## lis-1, Lissencephaly-1 homolog in Caenorhabditis elegans

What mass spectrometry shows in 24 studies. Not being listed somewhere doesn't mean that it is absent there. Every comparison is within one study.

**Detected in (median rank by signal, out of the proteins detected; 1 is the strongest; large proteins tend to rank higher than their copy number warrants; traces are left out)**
- embryo | rank 780 of 1900 (1 study)
- whole body | rank 1700 of 5100 (7 studies, 830 to 2700)
- whole organism | rank 1600 of 4100 (6 studies, 1200 to 1900)
- whole animal | rank 1700 of 4700 (4 studies, 1100 to 2100)
- gravid adult | rank 1500 of 3400 (1 study)
- young adult | rank 2000 of 5200 (2 studies, 1700 to 2300)
- L4 larva | rank 2200 of 6000 (1 study)
- dauer larva | rank 2100 of 3100 (1 study)

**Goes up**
- insoluble fraction of lysate from non-synchronized hsp-17 deletion Caenorhabditis elegans heated at 37 °C | added Sip1 vs no added chaperone | 2.8x (n=4)
- whole adult C. elegans worms | day 5 vs day 1 of adulthood, wild type | 1.8x (n=4)
- whole adult C. elegans worms | day 15 vs day 1 of adulthood, wild type | 1.6x (n=4)

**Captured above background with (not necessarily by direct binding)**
- antiserum co-immunoprecipitations from lysate of mixed-stage Caenorhabditis elegans worms | Sip1 pull-down vs pre-immune serum control, at 20 °C | quantified only in Sip1 20 °C (n=3)
- antiserum co-immunoprecipitations from lysate of mixed-stage Caenorhabditis elegans worms | Sip1 pull-down vs pre-immune serum control, at 37 °C | quantified only in Sip1 37 °C (n=3)

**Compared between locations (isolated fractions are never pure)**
- Caenorhabditis elegans | gonad vs intestine, tissue pooled from five worms | 4.5x higher (n=4)